ALI1, NADH dehydrogenase [ubiquinone] iron-sulfur protein 3, mitochondrial in Candida albicans

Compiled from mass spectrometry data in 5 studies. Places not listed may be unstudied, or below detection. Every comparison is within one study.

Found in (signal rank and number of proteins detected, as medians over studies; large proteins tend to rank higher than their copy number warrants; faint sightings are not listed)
- cultured cells; #480 of 3600 (3 studies, 450 to 1100)
- bone marrow-derived macrophages (Mus musculus with Candida albicans); #1700 of 9300 (1 study)

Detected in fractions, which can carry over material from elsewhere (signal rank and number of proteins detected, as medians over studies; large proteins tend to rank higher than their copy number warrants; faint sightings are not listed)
- cultured cells, mitochondria; #63 of 2000 (1 study)